**Glyceraldehyde-3-phosphate dehydrogenase 1 (gapA), Bacillus subtilis**

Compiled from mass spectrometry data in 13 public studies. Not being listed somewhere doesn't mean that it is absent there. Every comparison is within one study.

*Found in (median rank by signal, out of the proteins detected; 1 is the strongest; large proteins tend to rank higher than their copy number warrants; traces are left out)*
• spores and germinating cells  #3 of 1500 (1 study)
• pellicle biofilm  #5 of 2500 (1 study)
• spores  #17 of 1300 (1 study)
• cultured cells  #21 of 1700 (7 studies, 6 to 57)

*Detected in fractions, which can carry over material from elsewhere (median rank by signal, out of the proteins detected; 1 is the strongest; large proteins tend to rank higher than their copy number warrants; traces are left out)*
• cultured cells, soluble fraction  #3 of 1700 (1 study)
• cultured cells, culture medium  #3 of 1300 (1 study)
• cultured cells, cytosol  #24 of 930 (2 studies, 21 to 26)

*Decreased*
• 60 min at 54 °C vs before heat shock, ymcA deletion, in Bacillus subtilis cultures grown in LB medium at 37 °C: 1.6-fold (n=3)
• transition phase vs late exponential phase, wild type, in Bacillus subtilis 168 cells grown in LB: 1.6-fold (n=4)